Homo sapiens PKIG cAMP-dependent protein kinase inhibitor gamma

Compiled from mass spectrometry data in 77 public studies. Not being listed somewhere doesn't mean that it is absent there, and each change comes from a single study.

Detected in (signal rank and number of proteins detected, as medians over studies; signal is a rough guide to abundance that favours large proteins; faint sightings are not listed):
• endothelial colony forming cells  rank 1400 of 8300 (1 study)
• motor cortex  rank 1000 of 3000 (1 study)
• interventricular septum  rank 1900 of 5400 (1 study)
• cardiac endothelial cells  rank 2300 of 8400 (1 study)
• lung endothelial cells  rank 2400 of 8500 (1 study)
• liver endothelial cells  rank 2400 of 8400 (1 study)
• aortic endothelial cells  rank 2500 of 8600 (1 study)
• blood outgrowth endothelial cells  rank 2500 of 8300 (1 study)
• kidney endothelial cells  rank 2600 of 8500 (1 study)
• BT40 cells  rank 2000 of 4600 (1 study)
• dermal fibroblasts  rank 2400 of 6300 (2 studies, 2200 to 2600)
• brain endothelial cells  rank 2800 of 8500 (1 study)
• telencephalic organoids  rank 2400 of 5900 (1 study)
• EA.hy926 cells  rank 2800 of 7900 (2 studies, 2400 to 3200)
• skin fibroblasts  rank 2700 of 6400 (2 studies, 1900 to 3400)
• A375 cells  rank 3100 of 7400 (2 studies, 2300 to 3900)
• right atrium  rank 2700 of 5200 (2 studies, 2500 to 3000)
• left atrium  rank 2800 of 5300 (1 study)
• aortic valve  rank 2500 of 3800 (1 study)
• left ventricle  rank 3000 of 5000 (3 studies, 1600 to 3400)
• umbilical vein endothelial cells  rank 3200 of 5600 (2 studies, 3100 to 3300)
• heart left ventricle  rank 3200 of 5600 (2 studies, 2100 to 4400)
• cerebral organoids  rank 3600 of 7200 (2 studies, 2200 to 5100)
• dermal microvascular endothelial cells  rank 3600 of 6500 (1 study)
• myocardium  rank 3700 of 6000 (1 study)
• HEK293T cells  rank 4000 of 7200 (3 studies, 2500 to 5600)
• HUVEC  rank 4400 of 8500 (3 studies, 2500 to 6300)
• A549 cells  rank 4400 of 8400 (2 studies, 4200 to 4700)
• cerebral cortex  rank 3900 of 6200 (2 studies, 3800 to 4100)
• LPS141 cells  rank 4100 of 6600 (1 study)
• iPSC-derived cardiomyocytes  rank 4700 of 8500 (2 studies, 2900 to 6400)
• SH-SY5Y cells  rank 4800 of 8100 (4 studies, 3400 to 6700)
• fibroblasts  rank 4600 of 7300 (1 study)
• fibroblasts (Homo sapiens with Murine respirovirus)  rank 4700 of 7300 (1 study)
• BT-474 cells  rank 5000 of 8000 (2 studies, 3900 to 6000)
• EBC-1 cells  rank 4700 of 7100 (1 study)
• articular chondrocytes  rank 4900 of 7200 (1 study)
• DLD-1 cells  rank 5500 of 9300 (2 studies, 5200 to 5900)
• PANC-1 cells  rank 5200 of 8200 (2 studies, 5100 to 5200)
• MD55A3 cells  rank 5100 of 7700 (1 study)
• iPSC-derived dopaminergic neurons  rank 5500 of 8800 (1 study)
• colorectal tumor  rank 6100 of 10000 (1 study)
• lymphoma cell lines  rank 5900 of 9100 (1 study)
• lentoid bodies  rank 6000 of 8700 (1 study)
• prostate cancer cells  rank 6700 of 9600 (1 study)

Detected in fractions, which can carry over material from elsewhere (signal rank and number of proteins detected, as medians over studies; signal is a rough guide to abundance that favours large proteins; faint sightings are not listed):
• engineered vascular tissue, soluble extract  rank 2300 of 8100 (1 study)

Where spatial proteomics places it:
• cytosol  NCI-H1975 cells, HEK293 cells
• cytosol, including cytoskeleton  U251 cells

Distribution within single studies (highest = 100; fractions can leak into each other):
• HCC1569 cells 100, BT-549 cells 56, HCC1187 cells 40, SK-BR-3 cells 33, down to HCC70 cells 30
• SK-MEL-1 cells 100, SH-4 cells 77, SK-MEL-3 cells 61, G-361 cells 51, down to RPMI-7951 cells 26
• MN-60 cells 100, COG-LL-402h cells 95, RPMI-8402 cells 91, CCRF-SB cells 89, down to KARPAS-45 cells 16

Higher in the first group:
• embryoid bodies differentiated from human H9 embryonic stem cells vs human H9 embryonic stem cells; embryoid body differentiation vs undifferentiated stem cells: 1.3× (n=3)
• human GSC456 glioblastoma stem cells; YRDC knockdown vs control knockdown, both in high threonine medium: 1.4× (n=4)
• left ventricular myocardium of adult women; non-peripartum cardiomyopathy vs healthy donors: 1.3× (n=4)
• proliferative early-passage human IMR90 lung fibroblasts; Inflachromene (5 days) vs untreated: quantified only in Inflachromene (n=3)
• human LUHMES cells differentiated towards neurons in culture; day 15 of differentiation vs day 0, wild type: 6.4× (n=3)
• human MDA-MB-231 breast cancer cells; palbociclib (7 days) vs DMSO, in serum-containing medium: 1.5× (n=2)
• human high-grade serous ovarian cancer cells; MEK inhibitor (72 h) vs DMSO: 2.2× (n=3)
• human PANC-1 pancreatic cancer cells; RMC-7977 (168 h) vs DMSO: 2× (n=3)
• human ReNcell neural stem cells differentiated into neurons; day 3 vs day 0 of neuronal induction, 2D culture: 1.9× (n=2)
• human ReNcell neural stem cells differentiated into neurons; day 8 vs day 0 of neuronal induction, 2D culture: 2.1× (n=2)
• human ReNcell neural stem cells differentiated into neurons; day 18 vs day 0 of neuronal induction, 2D culture: 1.7× (n=2)

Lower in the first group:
• human ALL-SIL T-cell acute lymphoblastic leukemia cells; triciribine (6 h) vs DMSO (6 h): 1.4× (n=4)
• primary B cells isolated from human peripheral blood and cultured; EBV infection (4 days) vs uninfected: 2.3× (n=3)
• primary B cells isolated from human peripheral blood and cultured; EBV infection (7 days) vs uninfected: 3.5× (n=3)
• primary B cells isolated from human peripheral blood and cultured; EBV infection (14 days) vs uninfected: 8.8× (n=3)
• primary B cells isolated from human peripheral blood and cultured; EBV infection (28 days) vs uninfected: 15× (n=3)
• cultured human cells; FBL knockdown vs scrambled control, 96 h: 1.4× (n=3)
• FACS-sorted erythroid cells from in vitro differentiation of human CD34+ hematopoietic stem and progenitor cells; orthochromatic stage vs polychromatophilic stage: quantified only in Poly (n=4)
• human HEK293T cells; MG132 vs DMSO in complete medium: 1.6× (n=4)
• human HEK293T cells; MG132 vs DMSO in cysteine-free medium: 1.8× (n=4)
• human HFFF-TERT fibroblasts; vaccinia virus 18 h vs 18 h mock: 1.3× (n=3)
• human HFFF-TERT fibroblasts; MG132 (from 2 h after infection) vs no MG132, in vaccinia virus infection at 12 h: 1.4× (n=3)
• proliferative early-passage human IMR90 lung fibroblasts; serum starvation (0.01% FBS, 1 day) vs complete medium: 1.6× (n=3)
• human induced pluripotent stem cells 201B7 vs human dermal fibroblasts HDF1388 in culture; iPSC 201B7 vs parental dermal fibroblasts: 5.8× (n=3)
• human Ff-I01 iPSCs differentiated into hepatocyte-like cells in 2D culture; day 7 of differentiation vs day 0 iPSCs: 2.4× (n=3)
• human Ff-I01 iPSCs differentiated into hepatocyte-like cells in 2D culture; day 9 of differentiation vs day 0 iPSCs: 2.7× (n=3)
• human Ff-I01 iPSCs differentiated into hepatocyte-like cells in 2D culture; day 11 of differentiation vs day 0 iPSCs: 4× (n=3)
• human Ff-I01 iPSCs differentiated into hepatocyte-like cells in 2D culture; day 13 of differentiation vs day 0 iPSCs: 3.6× (n=3); this study has 2 more such comparisons
• human Jurkat T cells; activation for 18 h vs unstimulated: 1.7× (n=3)
• human OCI-Ly18 diffuse large B cell lymphoma cells; EZH2 inhibitor vs DMSO: 1.7× (n=4)
• human OCI-Ly18 diffuse large B cell lymphoma cells; DOT1L inhibitor plus EZH2 inhibitor vs DMSO: 2.2× (n=4)
• human PANC-1 pancreatic cancer cells; PRLX-93936 (500 nM, 10 h) vs DMSO: 1.8× (n=3)
• human ReNcell neural stem cells differentiated into neurons; day 18 vs day 0 of neuronal induction, 3D culture: 2.1× (n=2)
• human SUM159 breast cancer cells; MZ1-resistant vs parental: 2.8× (n=4)
• human SW620 colorectal adenocarcinoma cells vs human SW480 colorectal adenocarcinoma cells; SW620 vs SW480 cells: 1.4× (n=3)
• intact dorsal forebrain-enriched telencephalic organoids grown from human H9 embryonic stem cells; day 60 vs day 40: 1.4× (n=3)
• human VL-17A cells (HepG2 derivative overexpressing alcohol dehydrogenase and CYP2E1); 100 mM ethanol for 48 h vs untreated: 1.6× (n=5)